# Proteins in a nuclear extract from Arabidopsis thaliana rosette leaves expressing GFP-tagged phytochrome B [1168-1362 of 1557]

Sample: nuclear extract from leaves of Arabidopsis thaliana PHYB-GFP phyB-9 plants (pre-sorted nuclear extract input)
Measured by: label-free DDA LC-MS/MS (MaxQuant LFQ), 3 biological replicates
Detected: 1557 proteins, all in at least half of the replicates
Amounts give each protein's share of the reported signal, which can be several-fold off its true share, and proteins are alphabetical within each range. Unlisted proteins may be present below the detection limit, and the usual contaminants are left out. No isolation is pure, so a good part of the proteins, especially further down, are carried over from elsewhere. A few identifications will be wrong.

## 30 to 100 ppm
{"gene name": "ABCF1", "name": "ABC transporter F family member 1"}
{"gene name": "ACD32.1", "name": "Alpha-crystallin domain 32.1"}
{"gene name": "ACT3/ACT1", "name": "Actin-3"}
{"gene name": "ADF3", "name": "Actin-depolymerizing factor 3"}
{"gene name": "AL6", "name": "PHD finger protein ALFIN-LIKE 6"}
{"gene name": "AP2M", "name": "AP-2 complex subunit mu"}
{"gene name": "ASP1", "name": "Aspartate aminotransferase, mitochondrial"}
{"gene name": "At1g01800", "name": "AT1G01800 protein"}
{"gene name": "At1g08160", "name": "Uncharacterized protein At1g08160"}
{"gene name": "At1g13470", "name": "Insecticidal crystal toxin domain-containing protein"}
{"gene name": "At1g29310", "name": "SecY protein transport family protein"}
{"gene name": "At1g29670", "name": "GDSL esterase/lipase At1g29670"}
{"gene name": "At1g33600", "name": "Leucine-rich repeat (LRR) family protein"}
{"gene name": "At1g51720", "name": "Amino acid dehydrogenase family protein"}
{"gene name": "At1g52600", "name": "Signal peptidase I"}
{"gene name": "At1g54780", "name": "UPF0603 protein At1g54780, chloroplastic"}
{"gene name": "At1g55450", "name": "At1g55450/T5A14_14"}
{"gene name": "At1g62780", "name": "Dimethylallyl, adenosine tRNA methylthiotransferase"}
{"gene name": "At1g79990", "name": "Coatomer subunit beta'-1"}
{"gene name": "At2g05830", "name": "Methylthioribose-1-phosphate isomerase"}
{"gene name": "At2g29210", "name": "Splicing factor PWI domain-containing protein"}
{"gene name": "At2g32600", "name": "At2g32600/T26B15.16"}
{"gene name": "At2g32910", "name": "DCD (Development and Cell Death) domain protein"}
{"gene name": "At2g34040", "name": "Apoptosis inhibitory protein 5 (API5)"}
{"gene name": "At2g34970", "name": "eIF-2B GDP-GTP exchange factor subunit epsilon"}
{"gene name": "At2g39960", "name": "Signal peptidase complex subunit 2"}
{"gene name": "At2g43630", "name": "Nucleusenvelope protein"}
{"gene name": "At2g45060", "name": "Alanine-tRNA ligase"}
{"gene name": "At3g04760", "name": "Pentatricopeptide repeat-containing protein At3g04760, chloroplastic"}
{"gene name": "At3g13930", "name": "Dihydrolipoyllysine-residue acetyltransferase component 2 of pyruvate dehydrogenase complex, mitochondrial"}
{"gene name": "At3g16530", "name": "Lectin-like protein At3g16530"}
{"gene name": "At3g23900", "name": "RNA recognition motif (RRM)-containing protein"}
{"gene name": "At3g52250", "name": "Duplicated homeodomain-like superfamily protein"}
{"gene name": "At3g52300", "name": "ATP synthase subunit d, mitochondrial"}
{"gene name": "At3g57940", "name": "RNA cytidine acetyltransferase 2"}
{"gene name": "At3g58140", "name": "Phenylalanine--tRNA ligase, chloroplastic/mitochondrial"}
{"gene name": "At3g62530", "name": "ARM repeat superfamily protein"}
{"gene name": "At4g01883", "name": "Polyketide cyclase / dehydrase and lipid transport protein"}
{"gene name": "At4g11175", "name": "Translation initiation factor IF-1, chloroplastic"}
{"gene name": "At4g16380", "name": "Heavy metal transport/detoxification superfamily protein"}
{"gene name": "At4g31340", "name": "Myosin heavy chain-like protein"}
{"gene name": "At4g36080", "name": "Non-specific serine/threonine protein kinase"}
{"gene name": "At4g38020", "name": "At4g38020"}
{"gene name": "At5g08650", "name": "Translation factor GUF1 homolog, chloroplastic"}
{"gene name": "At5g14910", "name": "AT5g14910/F2G14_30"}
{"gene name": "At5g20160", "name": "Ribonucloprotein"}
{"gene name": "At5g27390", "name": "Tagatose-6-phosphate ketose/aldose isomerase, putative (Mog1/PsbP/DUF1795-like photosystem II reaction center PsbP family protein)"}
{"gene name": "At5g27430", "name": "Signal peptidase complex subunit 3B"}
{"gene name": "At5g30495", "name": "Fcf2 pre-rRNA processing protein"}
{"gene name": "At5g55070/At4g26910", "name": "Dihydrolipoyllysine-residue succinyltransferase component of 2-oxoglutarate dehydrogenase complex 1, mitochondrial"}
{"gene name": "At5g61970", "name": "Signal recognition particle subunit SRP68"}
{"gene name": "At5g65840", "name": "Thioredoxin superfamily protein"}
{"gene name": "ATP1", "name": "Probable pterin-4-alpha-carbinolamine dehydratase, chloroplastic"}
{"gene name": "ATP4", "name": "ATP synthase protein MI25"}
{"gene name": "BTR1", "name": "Protein BTR1"}
{"gene name": "CALS10", "name": "Callose synthase 10"}
{"gene name": "CDC73", "name": "Protein CDC73 homolog"}
{"gene name": "CDS1", "name": "Phosphatidate cytidylyltransferase 1"}
{"gene name": "CHR17", "name": "ISWI chromatin-remodeling complex ATPase CHR17"}
{"gene name": "CLH1", "name": "Chlorophyllase-1"}
{"gene name": "CRK10", "name": "Cysteine-rich receptor-like protein kinase 10"}
{"gene name": "CSI1", "name": "Protein CELLULOSE SYNTHASE INTERACTIVE 1"}
{"gene name": "CYP59", "name": "Peptidyl-prolyl cis-trans isomerase CYP59"}
{"gene name": "CYP71B7/CYP71B28/CYP71B23", "name": "Cytochrome P450 71B7"}
{"gene name": "DCAF1", "name": "DDB1- and CUL4-associated factor homolog 1"}
{"gene name": "DHS1", "name": "Phospho-2-dehydro-3-deoxyheptonate aldolase 1, chloroplastic"}
{"gene name": "DIT2-1", "name": "Dicarboxylate transporter 2.1, chloroplastic"}
{"gene name": "DXS", "name": "1-deoxy-D-xylulose-5-phosphate synthase, chloroplastic"}
{"gene name": "emb2738", "name": "GTP-binding protein EngA"}
{"gene name": "EMB2761", "name": "Threonine--tRNA ligase, chloroplastic/mitochondrial 2"}
{"gene name": "EXPA6", "name": "Expansin-A6"}
{"gene name": "F24K9.7", "name": "Eukaryotic translation initiation factor 3 subunit G"}
{"gene name": "F2N1.39-01", "name": "Glycosyl hydrolase superfamily protein"}
{"gene name": "FBA6", "name": "Fructose-bisphosphate aldolase 6, cytosolic"}
{"gene name": "FBN-LIKE", "name": "AT1g18060/T10F20.23"}
{"gene name": "FKBP16-4", "name": "Peptidyl-prolyl cis-trans isomerase FKBP16-4, chloroplastic"}
{"gene name": "FTIP4/FTIP3", "name": "FT-interacting protein 4"}
{"gene name": "FTSH12", "name": "ATP-dependent zinc metalloprotease FTSH 12, chloroplastic"}
{"gene name": "FTSZ1", "name": "Cell division protein FtsZ homolog 1, chloroplastic"}
{"gene name": "FTSZ2-2", "name": "Cell division protein FtsZ homolog 2-2, chloroplastic"}
{"gene name": "GAE6", "name": "UDP-glucuronate 4-epimerase 6"}
{"gene name": "GLYR1", "name": "Glyoxylate/succinic semialdehyde reductase 1"}
{"gene name": "GRF7", "name": "14-3-3-like protein GF14 nu"}
{"gene name": "GRXS14", "name": "Monothiol glutaredoxin-S14, chloroplastic"}
{"gene name": "GRXS17", "name": "Monothiol glutaredoxin-S17"}
{"gene name": "HBP1", "name": "At1g17100"}
{"gene name": "HCF101", "name": "Fe-S cluster assembly factor HCF101, chloroplastic"}
{"gene name": "HDA9", "name": "Histone deacetylase 9"}
{"gene name": "HEMA1", "name": "Glutamyl-tRNA reductase 1, chloroplastic"}
{"gene name": "HINT1", "name": "Adenylylsulfatase HINT1"}
{"gene name": "HIRD11", "name": "Dehydrin HIRD11"}
{"gene name": "HSP70-14/HSP70-15", "name": "Heat shock 70 kDa protein 14"}
{"gene name": "HSP70-7", "name": "Heat shock 70 kDa protein 7, chloroplastic"}
{"gene name": "HTD1", "name": "Protein HEAT STRESS TOLERANT DWD 1"}
{"gene name": "IBR3", "name": "Probable acyl-CoA dehydrogenase IBR3"}
{"gene name": "IDH5/IDH6", "name": "Isocitrate dehydrogenase [NAD] catalytic subunit 5, mitochondrial"}
{"gene name": "ISPG", "name": "4-hydroxy-3-methylbut-2-en-1-yl diphosphate synthase (ferredoxin), chloroplastic"}
{"gene name": "KAB1", "name": "Probable voltage-gated potassium channel subunit beta"}
{"gene name": "KAS2", "name": "3-oxoacyl-[acyl-carrier-protein] synthase II, chloroplastic"}
{"gene name": "KLCR1", "name": "Protein KINESIN LIGHT CHAIN-RELATED 1"}
{"gene name": "LACS9", "name": "Long chain acyl-CoA synthetase 9, chloroplastic"}
{"gene name": "LDL1", "name": "Lysine-specific histone demethylase 1 homolog 1"}
{"gene name": "LECRK41", "name": "L-type lectin-domain containing receptor kinase IV.1"}
{"gene name": "LPD2/LPD1", "name": "Dihydrolipoyl dehydrogenase 2, chloroplastic"}
{"gene name": "LTA2", "name": "Dihydrolipoyllysine-residue acetyltransferase component 4 of pyruvate dehydrogenase complex, chloroplastic"}
{"gene name": "MDF20.11", "name": "RNA-binding (RRM/RBD/RNP motifs) family protein"}
{"gene name": "MED17", "name": "Mediator of RNA polymerase II transcription subunit 17"}
{"gene name": "MHF15.12", "name": "Ribosome biogenesis protein NSA2 homolog"}
{"gene name": "MIK2", "name": "MDIS1-interacting receptor like kinase 2"}
{"gene name": "MKK5/MKK4", "name": "Mitogen-activated protein kinase kinase 5"}
{"gene name": "MPPalpha1", "name": "Probable mitochondrial-processing peptidase subunit alpha-1, mitochondrial"}
{"gene name": "MSI3", "name": "WD-40 repeat-containing protein MSI3"}
{"gene name": "MUG7", "name": "F10A16.15 protein"}
{"gene name": "MXC20.12", "name": "AT hook motif-containing protein"}
{"gene name": "MYN8.5", "name": "LOW protein: zinc finger CCCH domain protein"}
{"gene name": "NAC052", "name": "NAC domain containing protein 52"}
{"gene name": "NANA", "name": "Aspartic proteinase NANA, chloroplast"}
{"gene name": "ndhH", "name": "NAD(P)H-quinone oxidoreductase subunit H, chloroplastic"}
{"gene name": "NMT2/NMT1", "name": "Phosphoethanolamine N-methyltransferase 2"}
{"gene name": "NOA1", "name": "NO-associated protein 1, chloroplastic/mitochondrial"}
{"gene name": "NRPB4", "name": "DNA-directed RNA polymerase II subunit 4"}
{"gene name": "NRPB9B", "name": "DNA-directed RNA polymerases II, IV and V subunit 9B"}
{"gene name": "NRPC1", "name": "DNA-directed RNA polymerase III subunit 1"}
{"gene name": "OST3B", "name": "Probable dolichyl-diphosphooligosaccharide--protein glycosyltransferase subunit 3B"}
{"gene name": "P23-1", "name": "Co-chaperone protein p23-1"}
{"gene name": "PAA1", "name": "Proteasome subunit alpha type-6-A"}
{"gene name": "PAD1/PAD2", "name": "Proteasome subunit alpha type-7-A"}
{"gene name": "PAE2/PAE1", "name": "Proteasome subunit alpha type-5-B"}
{"gene name": "PAF1/PAF2", "name": "Proteasome subunit alpha type-1-A"}
{"gene name": "PAG1", "name": "Proteasome subunit alpha type-3"}
{"gene name": "PBE1/PBE2", "name": "Proteasome subunit beta type-5-A"}
{"gene name": "PBG1", "name": "Proteasome subunit beta type-4"}
{"gene name": "PCHL", "name": "Protein PHOTOPERIODIC CONTROL OF HYPOCOTYL 1-LIKE"}
{"gene name": "PDE327", "name": "FAD/NAD(P)-binding oxidoreductase family protein"}
{"gene name": "PDS5D", "name": "Sister chromatid cohesion protein PDS5 homolog D"}
{"gene name": "PER31", "name": "Peroxidase 31"}
{"gene name": "petB", "name": "Cytochrome b6"}
{"gene name": "PGD3", "name": "6-phosphogluconate dehydrogenase, decarboxylating 3, chloroplastic"}
{"gene name": "PGDH1", "name": "D-3-phosphoglycerate dehydrogenase 1, chloroplastic"}
{"gene name": "PGIP1", "name": "Polygalacturonase inhibitor 1"}
{"gene name": "PHOT1", "name": "Phototropin-1"}
{"gene name": "POB1", "name": "BTB/POZ domain-containing protein POB1"}
{"gene name": "PORC", "name": "Protochlorophyllide reductase C, chloroplastic"}
{"gene name": "PYRE-F", "name": "Uridine 5'-monophosphate synthase"}
{"gene name": "RDP1", "name": "Ribosome assembly factor mrt4"}
{"gene name": "RFC1", "name": "Replication factor C subunit 1"}
{"gene name": "RH12/RH6/RH8", "name": "DEAD-box ATP-dependent RNA helicase 12"}
{"gene name": "RH39", "name": "DEAD-box ATP-dependent RNA helicase 39"}
{"gene name": "RH47", "name": "DEAD-box ATP-dependent RNA helicase 47, mitochondrial"}
{"gene name": "RH52", "name": "DEAD-box ATP-dependent RNA helicase 52"}
{"gene name": "RH56/RH15", "name": "DEAD-box ATP-dependent RNA helicase 56"}
{"gene name": "RPL11", "name": "Large ribosomal subunit protein uL11c"}
{"gene name": "RPL13D", "name": "Large ribosomal subunit protein eL13x"}
{"gene name": "RPL28", "name": "Large ribosomal subunit protein bL28c"}
{"gene name": "RPN8A/RPN8B", "name": "26S proteasome non-ATPase regulatory subunit 7 homolog A"}
{"gene name": "RPP3B", "name": "Large ribosomal subunit protein P3y"}
{"gene name": "RPP8L4", "name": "Probable disease resistance RPP8-like protein 4"}
{"gene name": "RPS10", "name": "Small ribosomal subunit protein uS10c"}
{"gene name": "RPS20", "name": "Small ribosomal subunit protein bS20c"}
{"gene name": "RPS24A", "name": "Small ribosomal subunit protein eS24z"}
{"gene name": "RPS24B", "name": "Small ribosomal subunit protein eS24y"}
{"gene name": "RPS7A", "name": "Small ribosomal subunit protein eS7z"}
{"gene name": "RPT2", "name": "Root phototropism protein 2"}
{"gene name": "SHM4", "name": "Serine hydroxymethyltransferase 4"}
{"gene name": "SNL4", "name": "Paired amphipathic helix protein Sin3-like 4"}
{"gene name": "SRK2B/SRK2A/SRK2J/…", "name": "Serine/threonine-protein kinase SRK2B"}
{"gene name": "SS4", "name": "Probable starch synthase 4, chloroplastic/amyloplastic"}
{"gene name": "STT3B", "name": "Dolichyl-diphosphooligosaccharide--protein glycosyltransferase subunit STT3B"}
{"gene name": "SUA", "name": "SUPPRESSOR OF ABI3-5"}
{"gene name": "SUMO2", "name": "Small ubiquitin-related modifier 2"}
{"gene name": "SUVH3", "name": "Histone-lysine N-methyltransferase, H3 lysine-9 specific SUVH3"}
{"gene name": "SUVR5", "name": "Histone-lysine N-methyltransferase SUVR5"}
{"gene name": "T4C9.230", "name": "Pectin methylesterase inhibitor 1"}
{"gene name": "TET8", "name": "Tetraspanin-8"}
{"gene name": "THF1", "name": "Protein THYLAKOID FORMATION 1, chloroplastic"}
{"gene name": "THI1", "name": "Thiamine thiazole synthase, chloroplastic"}
{"gene name": "THO6", "name": "THO complex subunit 6"}
{"gene name": "TIF3K1", "name": "Eukaryotic translation initiation factor 3 subunit K"}
{"gene name": "TLL1", "name": "Triacylglycerol lipase-like 1"}
{"gene name": "TPL/TPR1/TPR3/…", "name": "Protein TOPLESS"}
{"gene name": "TPS8", "name": "Probable alpha,alpha-trehalose-phosphate synthase [UDP-forming] 8"}
{"gene name": "TRO", "name": "Protein TRAUCO"}
{"gene name": "TRX3", "name": "Thioredoxin H3"}
{"gene name": "TRXM2", "name": "Thioredoxin M2, chloroplastic"}
{"gene name": "TSN2", "name": "Ribonuclease TUDOR 2"}
{"gene name": "TUBB8", "name": "Tubulin beta-8 chain"}
{"gene name": "U2B''", "name": "U2 small nuclear ribonucleoprotein B''"}
{"gene name": "UCR1-1/UCR1-2", "name": "Cytochrome b-c1 complex subunit Rieske-1, mitochondrial"}
{"gene name": "ULP2B", "name": "Probable ubiquitin-like-specific protease 2B"}
{"gene name": "VAC14", "name": "Protein VAC14 homolog"}
{"gene name": "VHA-d1", "name": "V-type proton ATPase subunit d1"}
{"gene name": "XI-K", "name": "Myosin-17"}
{"gene name": "ycf3", "name": "Photosystem I assembly protein Ycf3"}
{"gene name": "YUP8H12R.36", "name": "Enhancer of polycomb-like protein"}
{"gene name": "ZEP", "name": "Zeaxanthin epoxidase, chloroplastic"}